PC 31:1

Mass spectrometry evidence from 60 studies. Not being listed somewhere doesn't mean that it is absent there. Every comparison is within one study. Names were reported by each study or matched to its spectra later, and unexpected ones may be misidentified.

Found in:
* blood plasma (Homo sapiens)	13 studies
* cerebral cortex (Mus musculus)	4 studies
* liver (Mus musculus)	3 studies
* skeletal muscle (Mus musculus)	3 studies
* blood plasma (Mus musculus)	3 studies
* Huh-7 Lok cells (Homo sapiens)	2 studies
* blood serum (Homo sapiens)	2 studies
* kidney (Mus musculus)	2 studies
* sciatic nerve (Mus musculus)	2 studies
* basal ganglia (Mus musculus)	2 studies
* cerebellum (Mus musculus)	2 studies
* hippocampus (Mus musculus)	2 studies
* hypothalamus (Mus musculus)	2 studies
* medulla (Mus musculus)	2 studies
* midbrain (Mus musculus)	2 studies
* olfactory bulb (Mus musculus)	2 studies
* pons (Mus musculus)	2 studies
* thalamus (Mus musculus)	2 studies
* lung airways (Mus musculus)	2 studies
* liver (Rattus norvegicus)	2 studies
* blood plasma (Canis lupus familiaris)	1 study
* skeletal muscle (Danio rerio)	1 study
* head (Drosophila melanogaster)	1 study
* Huh7 cells (Homo sapiens)	1 study
* K562 cells (Homo sapiens)	1 study
* iPSC-derived cardiomyocytes (Homo sapiens)	1 study
* 22Rv1 cells (Homo sapiens)	1 study
* HCT116 cells (Homo sapiens)	1 study
* umbilical cord blood plasma (Homo sapiens)	1 study
* cord blood plasma (Homo sapiens)	1 study
* A375 cells (Homo sapiens)	1 study
* HCT116 spheroids (Homo sapiens)	1 study
* HT-29 spheroids (Homo sapiens)	1 study
* MIA PaCa-2 cells (Homo sapiens)	1 study
* frontal cortex (Homo sapiens)	1 study
* blood (Homo sapiens)	1 study
* HT-1080 cells (Homo sapiens)	1 study
* white adipose tissue (Homo sapiens)	1 study
* whole animal (Metacarcinus magister)	1 study
* C2C12 cells (Mus musculus)	1 study
* adrenal gland (Mus musculus)	1 study
* brain (Mus musculus)	1 study
* ear skin (Mus musculus)	1 study
* eye (Mus musculus)	1 study
* retina (Mus musculus)	1 study
* epididymal adipose tissue (Mus musculus)	1 study
* cecum (Mus musculus)	1 study
* cecum (Mus musculus with Bacteroides thetaiotaomicron)	1 study
* lung (Mus musculus)	1 study
* heart ventricle (Mus musculus)	1 study
* mPDAC1 cells (Mus musculus)	1 study
* pancreatic cancer cells (Mus musculus)	1 study
* feces (Mus musculus)	1 study
* CD4+ T cells (Mus musculus)	1 study
* blood plasma (Rattus norvegicus)	1 study
* supraspinatus muscle (Rattus norvegicus)	1 study
* distal colon (Rattus norvegicus)	1 study
* colon (Rattus norvegicus)	1 study
* intestinal neoplasm (Rattus norvegicus)	1 study
* blood serum (Rattus norvegicus)	1 study
* hippocampus (Rattus norvegicus)	1 study
* gastrocnemius muscle (Rattus norvegicus)	1 study
* kidney (Rattus norvegicus)	1 study
* lung (Rattus norvegicus)	1 study
* optic chiasm (Xenopus laevis)	1 study

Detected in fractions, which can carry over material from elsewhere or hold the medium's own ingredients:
* frontal cortex, extracellular vesicles (Homo sapiens)	1 study

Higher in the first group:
* saturated fat diet (4 weeks) vs baseline [blood plasma from adult women]: 2.2x (n=7)
* lauric acid-rich diet vs normal chow, both with vehicle [plasma of female mice with experimental autoimmune encephalomyelitis]: 6.1x (n=9)
* house dust mite sensitization vs saline, filtered air [microdissected lung airways of adult male BALB/c mice]: 1.7x (n=8)
* lipid-depleted vs lipid-replete serum, in RPMI [KrasG12D; Trp53-null mouse pancreatic ductal adenocarcinoma cells (mPDAC1) cultured in RPMI-1640]: 3.6x (n=3)
* lipid-depleted vs lipid-replete serum, in TIFM [KrasG12D; Trp53-null mouse pancreatic ductal adenocarcinoma cells (mPDAC1) cultured in TIFM]: 4.2x (n=3)
* lipid-depleted vs lipid-replete serum, in TIFM + arginine [KrasG12D; Trp53-null mouse pancreatic ductal adenocarcinoma cells (mPDAC1) cultured in TIFM supplemented with 1.149 mM arginine]: 5x (n=3)
* dnPI3K transgene (homozygous) vs non-transgenic, males [ventricles of approximately 20-week-old male FVB/N mice]: 1.6x (n=7)

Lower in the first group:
* prednisolone (3 days) vs before treatment [blood plasma of fasted adult Beagle dogs in the prednisolone study]: 1.5x (n=8)
* alkylglycerol diet vs standard chow, in dilated cardiomyopathy [blood plasma of 26-week-old female mice]: 1.7x (n=7)
* alkylglycerol diet vs standard chow, in non-transgenic mice [blood plasma of 26-week-old female mice]: 1.6x (n=11)
* alkylglycerol diet vs standard chow, in dilated cardiomyopathy [blood plasma of 26-week-old male mice]: 1.5x (n=8)
* streptozotocin-induced diabetes (16 weeks) vs non-diabetic vehicle [blood plasma of adult male FVB/NJ mice]: 1.6x (n=6)
* repeated closed-head impacts vs sham, 4 h after [serum of adult male and female Sprague-Dawley rats]: 2.2x (n=11)
* aged (112 weeks) vs young (8 weeks) [cerebral cortex of male C57BL/6J mice]: 1.5x (n=5)
* 1000 nM methotrexate (24 h) vs vehicle [human K562 cells]: 2x (n=10)